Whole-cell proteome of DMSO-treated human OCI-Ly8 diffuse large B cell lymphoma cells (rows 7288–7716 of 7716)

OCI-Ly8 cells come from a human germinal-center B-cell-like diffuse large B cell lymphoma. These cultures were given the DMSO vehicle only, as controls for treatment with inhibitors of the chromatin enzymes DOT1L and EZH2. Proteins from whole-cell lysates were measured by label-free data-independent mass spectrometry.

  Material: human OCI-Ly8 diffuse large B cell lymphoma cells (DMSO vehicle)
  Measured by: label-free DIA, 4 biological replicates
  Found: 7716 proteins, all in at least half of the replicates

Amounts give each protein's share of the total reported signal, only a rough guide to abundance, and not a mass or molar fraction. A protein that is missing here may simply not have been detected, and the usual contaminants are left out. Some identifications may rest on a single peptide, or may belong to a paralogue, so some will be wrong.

  POMK — 0.55 ppm
  PHACTR2 — 0.55 ppm
  RGP1 — 0.55 ppm
  PLCXD1 — 0.55 ppm
  SNRK — 0.54 ppm
  FEZ2 — 0.54 ppm
  SETD1B — 0.54 ppm
  ZNF532 — 0.54 ppm
  ATL1 — 0.54 ppm
  TEP1 — 0.54 ppm
  STARD5 — 0.53 ppm
  MANEAL — 0.53 ppm
  R3HCC1 — 0.52 ppm
  PABIR2 — 0.52 ppm
  CHST12 — 0.52 ppm
  RHPN2 — 0.52 ppm
  RFX3 — 0.52 ppm
  CORO2A — 0.52 ppm
  GBA2 — 0.51 ppm
  GUCD1 — 0.51 ppm
  SMIM11 — 0.51 ppm
  POLQ — 0.51 ppm
  CRAMP1 — 0.51 ppm
  SORT1 — 0.51 ppm
  MAN2A2 — 0.51 ppm
  KPTN — 0.51 ppm
  ABCD4 — 0.51 ppm
  CLEC2B — 0.5 ppm
  CDK10 — 0.5 ppm
  LIN37 — 0.5 ppm
  TMEM238 — 0.5 ppm
  TTC14 — 0.49 ppm
  PIGA — 0.49 ppm
  PDP2 — 0.49 ppm
  TMEM38A — 0.49 ppm
  DNAJC25 — 0.49 ppm
  APH1B — 0.49 ppm
  IL13RA1 — 0.49 ppm
  TMEM115 — 0.48 ppm
  R3HDM4 — 0.48 ppm
  SLC18B1 — 0.48 ppm
  PON2 — 0.47 ppm
  RTEL1 — 0.47 ppm
  CREB5 — 0.47 ppm
  NAA11 — 0.47 ppm
  TMEM63B — 0.47 ppm
  FAM83H — 0.47 ppm
  GBP4 — 0.46 ppm
  EIF2AK1 — 0.46 ppm
  TMEM171 — 0.46 ppm
  FBXL20 — 0.46 ppm
  Q6ZSR9 (Uncharacterized protein FLJ45252) — 0.45 ppm
  ZDHHC18 — 0.45 ppm
  INIP — 0.45 ppm
  TICAM1 — 0.45 ppm
  DEAF1 — 0.45 ppm
  FAAP100 — 0.45 ppm
  IFT56 — 0.45 ppm
  VNN1 — 0.44 ppm
  SNRNP25 — 0.44 ppm
  APOBR — 0.44 ppm
  ZBED4 — 0.44 ppm
  METAP1D — 0.44 ppm
  IFT81 — 0.43 ppm
  PGGHG — 0.43 ppm
  SLC19A2 — 0.43 ppm
  EOGT — 0.43 ppm
  TAB3 — 0.43 ppm
  ZNF888 — 0.43 ppm
  ZFHX3 — 0.43 ppm
  BEND5 — 0.42 ppm
  ZNF696 — 0.42 ppm
  B4GALT3 — 0.42 ppm
  PYROXD1 — 0.42 ppm
  RSPRY1 — 0.42 ppm
  PPP1R35 — 0.42 ppm
  USB1 — 0.42 ppm
  TMEM263 — 0.42 ppm
  CREBZF — 0.41 ppm
  AP5S1 — 0.41 ppm
  ZNF689 — 0.41 ppm
  ASPH — 0.41 ppm
  NPIPB5/NPIPB3/NPIPB13/… — 0.41 ppm
  BCLAF3 — 0.4 ppm
  ASNSD1 — 0.4 ppm
  ZNF770 — 0.4 ppm
  ARF1 — 0.4 ppm
  TLR1 — 0.4 ppm
  MSANTD4 — 0.4 ppm
  FBXW9 — 0.39 ppm
  HLA-DQA1 — 0.39 ppm
  WASL — 0.39 ppm
  ARRDC3 — 0.39 ppm
  CEP164 — 0.39 ppm
  PRKX — 0.39 ppm
  WIPF2 — 0.38 ppm
  WHR1 — 0.38 ppm
  ANKIB1 — 0.38 ppm
  PEAK1 — 0.38 ppm
  TNFRSF13C — 0.38 ppm
  ACVR1 — 0.38 ppm
  RAPGEF5 — 0.38 ppm
  ACOT4 — 0.38 ppm
  SMIM20 — 0.38 ppm
  TOR4A — 0.37 ppm
  EPS8L2 — 0.37 ppm
  CD27 — 0.37 ppm
  CDC42SE2 — 0.37 ppm
  PWWP3A — 0.37 ppm
  CENPO — 0.37 ppm
  TBC1D31 — 0.37 ppm
  TSPAN4 — 0.37 ppm
  NAGPA — 0.36 ppm
  ZUP1 — 0.36 ppm
  PNPLA4 — 0.36 ppm
  SLCO4A1 — 0.36 ppm
  ST3GAL4 — 0.36 ppm
  CYSTM1 — 0.36 ppm
  JAK2 — 0.36 ppm
  KLHDC10 — 0.36 ppm
  KLHL26 — 0.35 ppm
  CCDC126 — 0.35 ppm
  SCOC — 0.35 ppm
  KCNN4 — 0.35 ppm
  ZNF100 — 0.34 ppm
  NIPSNAP3B — 0.34 ppm
  TLR7 — 0.34 ppm
  MBNL3 — 0.34 ppm
  S100PBP — 0.34 ppm
  MT-CYB — 0.34 ppm
  UMAD1 — 0.34 ppm
  ZBTB1 — 0.34 ppm
  MYB — 0.34 ppm
  LRRC28 — 0.33 ppm
  AXIN1 — 0.33 ppm
  MIGA2 — 0.33 ppm
  SHPRH — 0.33 ppm
  NDEL1 — 0.33 ppm
  GOLGA1 — 0.33 ppm
  RAPGEF2 — 0.33 ppm
  MAP3K11 — 0.33 ppm
  EIF4EBP1 — 0.33 ppm
  DGAT1 — 0.33 ppm
  SUMF1 — 0.32 ppm
  FGD2 — 0.32 ppm
  C6orf120 — 0.32 ppm
  FBXL17 — 0.32 ppm
  ZNF600 — 0.31 ppm
  JRKL — 0.31 ppm
  RIN3 — 0.31 ppm
  TRAF7 — 0.31 ppm
  SLC35D1 — 0.31 ppm
  FMO5 — 0.31 ppm
  MDM1 — 0.31 ppm
  TOB2 — 0.31 ppm
  RGL2 — 0.31 ppm
  FAM204A — 0.3 ppm
  ZMIZ1 — 0.3 ppm
  POMGNT1 — 0.29 ppm
  MYNN — 0.29 ppm
  ZHX1-C8orf76/C8orf76 — 0.29 ppm
  MUS81 — 0.29 ppm
  CCT6B — 0.29 ppm
  MED10 — 0.29 ppm
  KCTD7 — 0.28 ppm
  AP1S3 — 0.28 ppm
  BORCS7 — 0.28 ppm
  MAML1 — 0.28 ppm
  CCDC28A — 0.28 ppm
  EPOP — 0.28 ppm
  ZDHHC12 — 0.28 ppm
  ELOVL5 — 0.28 ppm
  EVI5 — 0.28 ppm
  DMWD — 0.28 ppm
  PPRC1 — 0.28 ppm
  SRGN — 0.28 ppm
  MOCOS — 0.28 ppm
  SETD5 — 0.28 ppm
  ZBTB48 — 0.27 ppm
  SPAG1 — 0.27 ppm
  NIPA1 — 0.27 ppm
  LTO1 — 0.27 ppm
  PMS2P11 — 0.27 ppm
  ATF7IP2 — 0.27 ppm
  TMEM39B — 0.27 ppm
  RCAN1 — 0.27 ppm
  PPM1D — 0.27 ppm
  ANGEL1 — 0.27 ppm
  RNF168 — 0.26 ppm
  ZBTB17 — 0.26 ppm
  SPRTN — 0.26 ppm
  BRPF3 — 0.26 ppm
  ZBTB9 — 0.26 ppm
  NXT2 — 0.26 ppm
  ATXN7L3 — 0.25 ppm
  RNF126 — 0.25 ppm
  DCUN1D3 — 0.25 ppm
  ARHGAP42 — 0.25 ppm
  PAQR3 — 0.25 ppm
  ZBTB44 — 0.25 ppm
  CHSY1 — 0.24 ppm
  ZNF507 — 0.24 ppm
  EEIG2 — 0.24 ppm
  TULP3 — 0.24 ppm
  MLLT6 — 0.24 ppm
  UBXN2A — 0.24 ppm
  CCDC71 — 0.23 ppm
  PACSIN3 — 0.23 ppm
  SUPT3H — 0.23 ppm
  MIB2 — 0.23 ppm
  TGIF1 — 0.23 ppm
  MRFAP1L2 — 0.23 ppm
  UCP2 — 0.23 ppm
  CFAP410 — 0.23 ppm
  RAB40C — 0.23 ppm
  MED31 — 0.22 ppm
  MTSS1 — 0.22 ppm
  EEF2KMT — 0.22 ppm
  PALB2 — 0.22 ppm
  TBC1D12 — 0.22 ppm
  FEM1C — 0.22 ppm
  ACSM3 — 0.22 ppm
  BAZ2B — 0.22 ppm
  SLC39A6 — 0.22 ppm
  SFXN5 — 0.22 ppm
  FAM117A — 0.21 ppm
  SLX4IP — 0.21 ppm
  PHF1 — 0.21 ppm
  POTEKP — 0.21 ppm
  IFT52 — 0.21 ppm
  FAM222B — 0.21 ppm
  ISL2 — 0.2 ppm
  INTS6L — 0.2 ppm
  TSPYL2 — 0.2 ppm
  RLIM — 0.2 ppm
  RCBTB1 — 0.2 ppm
  TADA2A — 0.2 ppm
  TAF4B — 0.2 ppm
  ZBTB39 — 0.2 ppm
  DEF8 — 0.2 ppm
  ZCCHC2 — 0.2 ppm
  SYNJ2 — 0.19 ppm
  RAD54L — 0.19 ppm
  SDHAF1 — 0.19 ppm
  ARL17A — 0.19 ppm
  ZNF395 — 0.19 ppm
  PCDHA4 — 0.19 ppm
  SBF2 — 0.19 ppm
  PAGR1 — 0.19 ppm
  PKNOX1 — 0.19 ppm
  NDST1 — 0.19 ppm
  RC3H2 — 0.18 ppm
  DERL3 — 0.18 ppm
  SLC9B2 — 0.18 ppm
  BLTP1 — 0.18 ppm
  KLHDC2 — 0.18 ppm
  UST — 0.18 ppm
  BCL3 — 0.18 ppm
  PLEKHB1 — 0.18 ppm
  AASDH — 0.18 ppm
  SLC25A35 — 0.18 ppm
  PODXL — 0.18 ppm
  ZBTB43 — 0.18 ppm
  LMO7 — 0.17 ppm
  ZNF16 — 0.17 ppm
  SPPL3 — 0.17 ppm
  PYGM — 0.17 ppm
  SPATA33 — 0.17 ppm
  PRR3 — 0.17 ppm
  TFPT — 0.17 ppm
  MAP2K6 — 0.17 ppm
  ITPKB — 0.17 ppm
  SPIN2A/SPIN2B — 0.17 ppm
  RNF170 — 0.17 ppm
  DCAF12 — 0.16 ppm
  MOSPD1 — 0.16 ppm
  SMIM7 — 0.16 ppm
  SPIN4 — 0.16 ppm
  SLF1 — 0.16 ppm
  SGSM3 — 0.16 ppm
  ABHD2 — 0.16 ppm
  TMEM183A — 0.15 ppm
  BIRC3 — 0.15 ppm
  TCF19 — 0.15 ppm
  COMMD6 — 0.15 ppm
  ZNF652 — 0.15 ppm
  PGAP6 — 0.15 ppm
  SLC8B1 — 0.15 ppm
  TNFRSF1A — 0.15 ppm
  KLHL12 — 0.15 ppm
  AMACR — 0.14 ppm
  PANK1 — 0.14 ppm
  AEN — 0.14 ppm
  TBC1D14 — 0.14 ppm
  PIK3IP1 — 0.14 ppm
  ZNF124 — 0.14 ppm
  MLH3 — 0.14 ppm
  ARHGEF3 — 0.14 ppm
  ELK1 — 0.14 ppm
  GPATCH2L — 0.14 ppm
  LIPT1 — 0.14 ppm
  PHETA1 — 0.13 ppm
  SELENON — 0.13 ppm
  CCNQ — 0.13 ppm
  PLEKHM2 — 0.13 ppm
  NPHP4 — 0.13 ppm
  CEP20 — 0.13 ppm
  DHRSX — 0.13 ppm
  UQCC3 — 0.13 ppm
  AP1M2 — 0.13 ppm
  METTL25 — 0.12 ppm
  GLMP — 0.12 ppm
  SIX4 — 0.12 ppm
  BCORL1 — 0.12 ppm
  AMMECR1L — 0.12 ppm
  SNAPC3 — 0.12 ppm
  ZEB1 — 0.12 ppm
  RGS3 — 0.12 ppm
  TEPSIN — 0.12 ppm
  ZNF407 — 0.12 ppm
  TOPORS — 0.12 ppm
  PEX10 — 0.11 ppm
  ASB7 — 0.11 ppm
  NFKBIL1 — 0.11 ppm
  ZNF410 — 0.11 ppm
  LRRC25 — 0.11 ppm
  ASB1 — 0.1 ppm
  KLHL42 — 0.1 ppm
  MSANTD7 — 0.1 ppm
  FAM120C — 0.1 ppm
  EME1 — 0.098 ppm
  SFT2D3 — 0.098 ppm
  CHST10 — 0.097 ppm
  MNX1 — 0.096 ppm
  N4BP2L1 — 0.096 ppm
  TMEM128 — 0.096 ppm
  TMCO4 — 0.095 ppm
  POLL — 0.095 ppm
  GLIPR2 — 0.094 ppm
  BICRAL — 0.093 ppm
  DCBLD1 — 0.093 ppm
  PPIP5K1 — 0.093 ppm
  GGNBP2 — 0.092 ppm
  AMN1 — 0.092 ppm
  PIF1 — 0.091 ppm
  DPF1 — 0.09 ppm
  EOLA1/EOLA2 — 0.09 ppm
  TTC38 — 0.09 ppm
  AWAT2 — 0.088 ppm
  KLHL5 — 0.088 ppm
  HERC3 — 0.086 ppm
  MT-ND3 — 0.085 ppm
  IPMK — 0.085 ppm
  ZNF597 — 0.084 ppm
  GNAZ — 0.084 ppm
  SIPA1L1 — 0.082 ppm
  MEX3A — 0.081 ppm
  ELF4 — 0.081 ppm
  NEDD9 — 0.081 ppm
  SSH1 — 0.08 ppm
  ARG2 — 0.079 ppm
  KPNA5 — 0.078 ppm
  SERGEF — 0.077 ppm
  SH3BP5L — 0.075 ppm
  NUDT7 — 0.074 ppm
  TTC3 — 0.073 ppm
  PIDD1 — 0.072 ppm
  TRAPPC14 — 0.071 ppm
  KLHL20 — 0.07 ppm
  TMEM120A — 0.07 ppm
  UNKL — 0.068 ppm
  CAMK1 — 0.067 ppm
  CTTNBP2NL — 0.065 ppm
  BRF2 — 0.065 ppm
  MFSD8 — 0.065 ppm
  ZNF417 — 0.063 ppm
  CLSTN3 — 0.063 ppm
  ZNF202 — 0.061 ppm
  LMF1 — 0.061 ppm
  JADE1 — 0.06 ppm
  MVB12B — 0.058 ppm
  ARHGAP21 — 0.056 ppm
  LBH — 0.056 ppm
  LYL1 — 0.055 ppm
  SSX2IP — 0.054 ppm
  IL32 — 0.053 ppm
  TYROBP — 0.051 ppm
  ARMC5 — 0.051 ppm
  RAB11FIP2 — 0.051 ppm
  MKNK2 — 0.048 ppm
  TAFAZZIN — 0.047 ppm
  ZNF317 — 0.047 ppm
  ZBTB14 — 0.046 ppm
  OSER1 — 0.046 ppm
  MINDY4 — 0.046 ppm
  PLEKHB2 — 0.045 ppm
  FKBP14 — 0.045 ppm
  ZNF174 — 0.045 ppm
  MAP4K3 — 0.044 ppm
  RINL — 0.044 ppm
  KMT5B — 0.041 ppm
  TET2 — 0.041 ppm
  TPGS1 — 0.04 ppm
  CCDC138 — 0.038 ppm
  KMT2E — 0.037 ppm
  PHLDB3 — 0.034 ppm
  ARL11 — 0.032 ppm
  PPP2R3C — 0.031 ppm
  E2F7 — 0.031 ppm
  EEIG1 — 0.028 ppm
  BDP1 — 0.026 ppm
  ABHD17A — 0.026 ppm
  AREL1 — 0.023 ppm
  SOX12 — 0.022 ppm
  DUSP7 — 0.022 ppm
  ZBTB25 — 0.021 ppm
  CSF2RB — 0.02 ppm
  NEIL2 — 0.019 ppm
  PWWP2B — 0.018 ppm
  PHF11 — 0.016 ppm
  TNFSF10 — 0.015 ppm
  CHST7 — 0.015 ppm
  STN1 — 0.014 ppm
  NEK2 — 0.011 ppm
  DIPK1A — 0.01 ppm
  ARHGAP44 — 0.0075 ppm
  SETD6 — 0.0067 ppm
  ZKSCAN4 — 0.0055 ppm
  HMGXB3 — 0.003 ppm